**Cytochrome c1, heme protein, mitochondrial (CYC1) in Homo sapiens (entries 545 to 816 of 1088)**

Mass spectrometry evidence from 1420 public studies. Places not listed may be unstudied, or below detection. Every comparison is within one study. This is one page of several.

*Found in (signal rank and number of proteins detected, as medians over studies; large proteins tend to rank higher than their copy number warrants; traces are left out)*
• dermal lymphatic endothelial cells	#1300 of 4600 (1 study)
• skull	#1200 of 4200 (2 studies, 640 to 1800)
• C3A cells	#1100 of 3400 (1 study)
• SK-N-SH cells (Homo sapiens with Japanese encephalitis virus)	#1100 of 3200 (1 study)
• IMR-32 cells	#1100 of 3200 (1 study)
• iPSC-derived cortical neurons	#1400 of 5500 (2 studies, 1300 to 1500)
• neural progenitor cells	#1500 of 6500 (4 studies, 1000 to 2500)
• colon cancer cells	#1500 of 6100 (1 study)
• skin mast cells	#1000 of 2900 (1 study)
• tubulointerstitium	#680 of 1300 (1 study)
• ascending colon	#910 of 2300 (1 study)
• SNU-387 cells	#1500 of 6300 (2 studies, 1300 to 1800)
• HMy2.C1R cells	#1700 of 7700 (1 study)
• A549 cells (Homo sapiens with Severe acute respiratory syndrome coronavirus 2)	#1200 of 4100 (4 studies, 620 to 3000)
• NCI-H1975 cells	#1400 of 5500 (2 studies, 970 to 1900)
• sonicate fluid	#1000 of 2700 (1 study)
• bronchial epithelial cells	#1300 of 4600 (2 studies, 970 to 1600)
• A549-hACE2 cells	#1600 of 6700 (1 study)
• colorectal adenoma	#1400 of 5200 (2 studies, 720 to 2100)
• U1 cells (Homo sapiens with Human immunodeficiency virus 1)	#1600 of 6400 (1 study)
• Jurkat cells	#1600 of 6300 (16 studies, middle half 1200 to 2300)
• SK-N-BE(2)-C cells	#1300 of 4700 (1 study)
• medulla oblongata	#1100 of 2900 (1 study)
• LNCaP-abl cells	#850 of 1900 (1 study)
• HPAC cells	#960 of 2400 (3 studies, 820 to 1700)
• cerebral organoids	#1400 of 5400 (9 studies, middle half 910 to 1900)
• mammary xenograft tumor (Homo sapiens with Mus musculus)	#1800 of 8100 (1 study)
• T cells	#1200 of 3700 (7 studies, 740 to 2000)
• thyroid gland	#1300 of 4100 (2 studies, 1200 to 1300)
• A549-hACE2 cells (Homo sapiens with Severe acute respiratory syndrome coronavirus 2)	#1600 of 6700 (1 study)
• bone marrow mesenchymal stromal cells	#1400 of 4800 (2 studies)
• urothelial tumor cells	#1200 of 3700 (1 study)
• PNT1A cells	#1500 of 5300 (1 study)
• GAMG cells	#1700 of 7000 (2 studies, 840 to 2500)
• MEL202 R625G-DEG cells	#1800 of 7900 (1 study)
• glomeruli	#1300 of 4000 (2 studies)
• Panc 10.05 cells	#1500 of 5500 (1 study)
• melanoma	#1600 of 6100 (2 studies, 1200 to 2000)
• Ewing sarcoma xenograft tumors (Homo sapiens with Mus musculus)	#1500 of 5600 (1 study)
• skin fibroblasts	#1400 of 4500 (6 studies, 830 to 2600)
• myospheres	#1000 of 2500 (1 study)
• trophoblast stem cells	#1500 of 5200 (2 studies, 680 to 2300)
• tonsil	#1200 of 3600 (2 studies, 500 to 2000)
• gastric tumor stroma	#800 of 1500 (1 study)
• bronchial epithelial cells (Homo sapiens with Severe acute respiratory syndrome-related coronavirus)	#1500 of 5400 (1 study)
• 1321N1 cells	#2100 of 11000 (1 study)
• embryonic stem cells	#1700 of 7100 (6 studies, 460 to 3400)
• breast cell lines	#1000 of 2300 (1 study)
• H1975 cells	#1100 of 3000 (1 study)
• bronchial epithelial cells (Homo sapiens with Severe acute respiratory syndrome coronavirus 2)	#1500 of 5400 (1 study)
• sural nerve	#630 of 920 (1 study)
• aortic endothelial cells	#1600 of 6100 (2 studies, 1000 to 2200)
• RKO cells	#1600 of 5600 (8 studies, middle half 1000 to 2300)
• valve interstitial cells	#1800 of 7600 (1 study)
• A-498 cells	#1500 of 5300 (2 studies, 1200 to 1800)
• OCI-Ly1 cells	#1900 of 7900 (1 study)
• breast	#1100 of 2600 (5 studies, 350 to 2300)
• Purkinje cells	#1200 of 3400 (1 study)
• umbilical cord blood	#980 of 2200 (1 study)
• placenta	#1100 of 2500 (1 study)
• pancreatic stellate cells	#1400 of 4200 (1 study)
• gastric tumor tissue immune cells	#850 of 1600 (1 study)
• K029A cells	#1700 of 6600 (1 study)
• hepatic stellate cells	#1700 of 6400 (1 study)
• midbrain organoids	#1400 of 4400 (2 studies, 1100 to 1700)
• skeletal muscle myotubes	#1200 of 3400 (2 studies, 1100 to 1400)
• lung	#1200 of 3400 (9 studies, middle half 1000 to 1500)
• saliva	#740 of 1200 (1 study)
• BeWo b30 cells	#1300 of 4000 (1 study)
• OECM-1 cells	#1700 of 6700 (1 study)
• kidney tubular epithelial cells	#2100 of 9200 (1 study)
• IGROV1 cells	#1500 of 5200 (1 study)
• C1R cells	#1000 of 2200 (1 study)
• myoblasts (Homo sapiens with Zika virus)	#1200 of 3300 (1 study)
• epidermis of skin equivalent	#1300 of 3700 (1 study)
• B cells	#1500 of 4400 (2 studies, 560 to 2400)
• iPS cells	#1400 of 3800 (4 studies, 690 to 1700)
• RPMI-8226 cells	#1500 of 4900 (3 studies, 290 to 1600)
• pancreatic duct-like organoids	#1600 of 5200 (2 studies, 620 to 2600)
• WM239A cells	#1900 of 7200 (1 study)
• exocrine pancreas parenchyma	#1100 of 2500 (1 study)
• regulatory T cells	#1200 of 3100 (1 study)
• Capan-2 cells	#1100 of 2400 (3 studies, 880 to 1300)
• conventional CD4+ T cells	#1200 of 3000 (1 study)
• SW1990 cells	#1900 of 7000 (1 study)
• AsPC-1 cells	#1400 of 4000 (3 studies, 580 to 1900)
• gingival fibroblasts (Homo sapiens with Human alphaherpesvirus 1)	#1600 of 5200 (1 study)
• retinal pigment epithelium	#1900 of 7100 (1 study)
• ES-2 cells	#1600 of 4800 (1 study)
• foreskin fibroblasts	#1200 of 3000 (3 studies, 790 to 3600)
• GSC456 glioblastoma stem cells	#1900 of 7000 (1 study)
• Patu-T cells	#1200 of 2800 (1 study)
• blood platelets	#990 of 1900 (3 studies, 870 to 1600)
• coronary artery endothelial cells	#1600 of 4700 (3 studies, 1200 to 2000)
• teratoma	#1300 of 3400 (1 study)
• Caki-2 cells	#1300 of 3300 (1 study)
• epiretinal membrane	#770 of 1200 (1 study)
• testis	#1400 of 3900 (2 studies, 470 to 2400)
• RERF-LC-KJ cells	#1300 of 3300 (1 study)
• ACHN cells	#1300 of 3400 (1 study)
• SNU-C5 cells (Homo sapiens with Escherichia coli)	#2200 of 9100 (1 study)
• HPNE cells	#1600 of 4900 (1 study)
• OKF6/TERT1 cells	#1500 of 4100 (1 study)
• osteosarcoma cells	#1900 of 7100 (1 study)
• KGN cells	#1500 of 4100 (3 studies, 1200 to 1600)
• H226 cells	#1300 of 3100 (1 study)
• synovial membrane	#1900 of 7000 (1 study)
• NIH:OVCAR-3 cells	#1600 of 4900 (1 study)
• endometrium	#1500 of 4000 (1 study)
• ovarian carcinoma	#1600 of 4400 (1 study)
• BT-20 cells	#1800 of 6000 (2 studies, 870 to 2800)
• H9 embryonic stem cells	#1600 of 4600 (1 study)
• glomerulus	#1300 of 2900 (2 studies, 1200 to 1300)
• Hs 578T cells	#1800 of 5800 (1 study)
• fibroblasts (Homo sapiens with Human betaherpesvirus 5)	#2000 of 6900 (1 study)
• air-liquid interface bronchial epithelial cultures (Homo sapiens with Rhinovirus C)	#1000 of 1900 (1 study)
• podocytes	#1200 of 2700 (2 studies, 1000 to 1400)
• ovarian clear cell carcinoma cells	#1900 of 6100 (1 study)
• HPDE cells	#1200 of 2500 (1 study)
• JHOC-5 cells	#2000 of 6900 (2 studies, 1200 to 2700)
• induced regulatory T cells	#1400 of 3500 (1 study)
• intermediate monocytes	#1500 of 4100 (1 study)
• HLE-B3 cells	#1600 of 4600 (1 study)
• A375R cells	#1800 of 5600 (1 study)
• CD3+ T cells	#1300 of 3100 (1 study)
• HCCLM3 cells	#1800 of 5800 (1 study)
• 2102Ep cells	#1400 of 3200 (1 study)
• dental pulp stem cells	#1600 of 4400 (1 study)
• KCNR cells	#2300 of 8700 (1 study)
• urothelial cells (Homo sapiens with BK polyomavirus)	#2100 of 7500 (1 study)
• OVSAHO cells	#1700 of 5000 (1 study)
• SNU-C5 cells	#2200 of 8000 (1 study)
• BPH1 cells	#970 of 1600 (1 study)
• Burkitt lymphoma tumor	#1700 of 4900 (1 study)
• COR-L24 cells	#2300 of 8500 (1 study)
• Huh-7 Lunet cells	#1300 of 2700 (1 study)
• MCF7 and T47D cells	#2100 of 7400 (1 study)
• N/TERT-1 keratinocytes	#2100 of 6900 (1 study)
• urothelial cells	#2200 of 7500 (1 study)
• RPTEC/TERT1 cells	#1600 of 4000 (1 study)
• semen	#1100 of 1800 (1 study)
• cardiac fibroblasts	#1400 of 3200 (2 studies)
• cervical squamous cell carcinoma cells	#2000 of 6300 (1 study)
• KARPAS-45 cells	#1500 of 3400 (1 study)
• myotubes	#1300 of 2500 (3 studies, 730 to 1300)
• ALL-SIL cells	#1400 of 3300 (1 study)
• RD cells (Homo sapiens with Enterovirus A71)	#1300 of 2600 (1 study)
• TEX cells	#2100 of 6800 (1 study)
• frontal lobe	#1400 of 3000 (1 study)
• skin-derived mast cells	#1600 of 4100 (1 study)
• giant cell tumor of bone cells	#2100 of 7000 (1 study)
• NCI-H838 cells	#1400 of 3100 (1 study)
• blood	#1500 of 3400 (1 study)
• Huh7 cells (Homo sapiens with Severe acute respiratory syndrome coronavirus 2)	#2000 of 5900 (2 studies, 1100 to 2900)
• myoblasts	#1500 of 3400 (1 study)
• gingiva	#980 of 1400 (1 study)
• CFPAC-1 cells	#1200 of 2300 (1 study)
• infrarenal aorta	#1200 of 2300 (1 study)
• HSB-2 cells	#1500 of 3300 (1 study)
• UMRC-2 cells	#1300 of 2400 (1 study)
• ARPE-19 cells	#2100 of 6600 (2 studies, 1200 to 3000)
• internal thoracic artery endothelial cells	#1400 of 3000 (1 study)
• GP2d cells	#2100 of 6200 (1 study)
• BE(2)-C cells	#1900 of 5400 (2 studies, 1400 to 2500)
• endothelial cells	#1700 of 4300 (1 study)
• renal proximal tubular epithelial cells	#2300 of 7500 (1 study)
• mural thrombus	#1100 of 1700 (1 study)
• iPSC-derived cardiomyocyte differentiation culture	#1700 of 4400 (1 study)
• thymus	#1500 of 3100 (1 study)
• adipose-derived stem cells	#1500 of 3100 (1 study)
• KM12L4a cells	#2000 of 5600 (1 study)
• RCC4 cells	#2100 of 6300 (1 study)
• NCI-H1568 cells	#2300 of 7200 (1 study)
• renal proximal tubular epithelial cells (Homo sapiens with BK polyomavirus)	#2300 of 7500 (1 study)
• osteoblasts	#2300 of 7100 (1 study)
• SK-OV-3 cells	#1800 of 4400 (4 studies, 1200 to 2300)
• pancreatic stroma	#2000 of 5300 (1 study)
• lymph node	#1200 of 2000 (1 study)
• P12-ICHIKAWA cells	#1600 of 3300 (1 study)
• BJ-5ta cells	#2200 of 6400 (1 study)
• MOLT-16 cells	#1600 of 3400 (1 study)
• low-density neutrophils	#1600 of 3200 (1 study)
• choroid plexus organoids	#2200 of 6300 (1 study)
• activated CD4+ T cells	#1600 of 3400 (1 study)
• SCC13 cells	#1800 of 4400 (1 study)
• SW480 and SW620 cells	#1700 of 3700 (1 study)
• SQ20B cells	#1600 of 3200 (1 study)
• blood neutrophils	#1700 of 3800 (9 studies, middle half 1100 to 1800)
• gingival crevicular fluid (Homo sapiens with microbial community)	#1400 of 2500 (1 study)
• cortical plate	#1400 of 2600 (1 study)
• mesangial cells	#2300 of 6800 (1 study)
• triple-negative breast cancer cells	#1300 of 2300 (1 study)
• sputum	#1400 of 2600 (1 study)
• NLF cells	#1700 of 3600 (1 study)
• cancer cell lines	#2400 of 6900 (2 studies, 1800 to 2900)
• mesenchymal stem cells	#2000 of 4800 (4 studies, 720 to 4200)
• Mast97 cells	#2700 of 8700 (1 study)
• cartilage chondrocytes	#1600 of 3100 (1 study)
• dorsolateral prefrontal cortex	#1500 of 2800 (1 study)
• tumor	#2300 of 6200 (1 study)
• aortic valve	#1800 of 3800 (1 study)
• circulating osteoprogenitor cells	#1500 of 2900 (1 study)
• A549 cells (Homo sapiens with Simian adenovirus Y25 with Severe acute respiratory syndrome coronavirus 2)	#2300 of 6400 (1 study)
• CCRF-CEM cells	#1800 of 3600 (1 study)
• pancreatic neuroendocrine neoplasm	#2500 of 7000 (1 study)
• NCH82 cells	#1500 of 2600 (1 study)
• luminal progenitor cells	#2300 of 5800 (1 study)
• SKOV3-IP1 cells	#2400 of 6300 (1 study)
• pancreatic tumor stroma	#1300 of 1900 (1 study)
• olfactory mucosa	#1800 of 3300 (1 study)
• amnion	#1400 of 2100 (1 study)
• ABC-1 cells	#1800 of 3300 (1 study)
• HMEC-1 cells	#1800 of 3300 (1 study)
• 3D bone model	#1800 of 3300 (1 study)
• MOLT-4 cells	#2400 of 6100 (1 study)
• T-ALL cells	#2200 of 4800 (2 studies, 920 to 3400)
• NCI-H929 cells	#2900 of 8500 (1 study)
• Tig120 fibroblasts	#1800 of 3500 (1 study)
• SK-BR-3 cells	#2300 of 5600 (3 studies, 510 to 2400)
• MAST109 cells	#2900 of 8700 (1 study)
• ventricular zone	#1600 of 2600 (1 study)
• trophectoderm stem cells	#1700 of 3000 (1 study)
• hESC-derived organoids	#2700 of 7200 (1 study)
• coronary artery smooth muscle cells	#1900 of 3600 (2 studies, 1700 to 2100)
• peripheral blood mononuclear cells	#2500 of 5900 (5 studies, 970 to 2900)
• HFFF-TERT fibroblasts (Homo sapiens with human cytomegalovirus)	#2400 of 5800 (1 study)
• hTERT RPE-1 cells	#2800 of 7800 (2 studies, 2500 to 3100)
• iPSC-derived cardioids	#2200 of 4600 (1 study)
• spleen	#1800 of 3200 (1 study)
• PEER cells	#1900 of 3400 (1 study)
• stem cell-derived cerebral organoids	#2400 of 5600 (1 study)
• HaCaT cells (Homo sapiens with Human alphaherpesvirus 1)	#2700 of 6600 (1 study)
• SUP-T1 cells	#1800 of 3100 (1 study)
• mitral valve	#1800 of 3000 (1 study)
• iPSC-derived retinal pigment epithelium	#2900 of 7600 (1 study)
• pleura	#2500 of 5500 (1 study)
• iPSC-derived astrocytes (Homo sapiens with JC polyomavirus)	#2900 of 7600 (1 study)
• THP-1 macrophages (Homo sapiens with Vaccinia virus)	#2800 of 7200 (1 study)
• NALM-6 cells	#3000 of 8100 (1 study)
• AC16 cells (Homo sapiens with Severe acute respiratory syndrome coronavirus 2)	#2200 of 4400 (1 study)
• HFF-1 cells (Homo sapiens with Monkeypox virus)	#1800 of 3000 (1 study)
• fibroblastic foci	#1800 of 2700 (1 study)
• neural stem cell spheroids	#1800 of 2600 (1 study)
• HPB-ALL cells	#2000 of 3200 (1 study)
• Hep3B2.1-7 cells	#2800 of 6600 (1 study)
• lymphoblastoid cells	#2100 of 3600 (2 studies, 1900 to 2300)
• SNU-423 cells	#2900 of 6600 (1 study)
• SCaBER cells	#2600 of 5400 (1 study)
• MRC-5 cells	#2800 of 5900 (1 study)
• neutrophils	#2000 of 3000 (3 studies, 1700 to 2100)
• IMR-90 cells	#3200 of 7500 (1 study)
• MRC-5 cells (Homo sapiens with Simian adenovirus Y25 with Severe acute respiratory syndrome coronavirus 2)	#2900 of 5900 (1 study)
• honeycomb cyst airway	#2200 of 3500 (1 study)
• cultured breast cell line	#3100 of 6900 (1 study)
• HFF cells infected with parasites (Toxoplasma gondii with Homo sapiens)	#2400 of 4000 (1 study)
• OMM2.5 cells	#2200 of 3400 (1 study)
• iPSC-derived neuronal cells	#3400 of 7600 (1 study)
• LX-2 cells	#3400 of 7300 (2 studies, 1700 to 5000)
• SCC61 cells	#2300 of 3300 (1 study)
• LOUCY cells	#2400 of 3600 (1 study)
• SK-N-SH cells (Homo sapiens with Severe acute respiratory syndrome coronavirus 2)	#2700 of 4600 (1 study)
• metastatic pancreatic ductal adenocarcinoma tumor	#3400 of 7000 (1 study)
• 1BR3-hTERT cells	#3500 of 7400 (1 study)
• iPSC-derived midbrain progenitor cells	#3400 of 6700 (1 study)
• lymphoma cell lines	#4200 of 9100 (1 study)
• fibroblasts (Homo sapiens with human cytomegalovirus)	#3700 of 6600 (1 study)
• HFFF2 cells	#4000 of 6700 (1 study)
• TIG-3 cells	#4000 of 6700 (1 study)
• Flp-In 293 cells	#4400 of 7700 (1 study)
• HFFF2 cells (Homo sapiens with Human betaherpesvirus 5)	#4100 of 6800 (1 study)
• fibroblasts (Homo sapiens with Murine respirovirus)	#4400 of 7300 (1 study)
• MDA-MB-231-LM2 cells	#3800 of 5600 (1 study)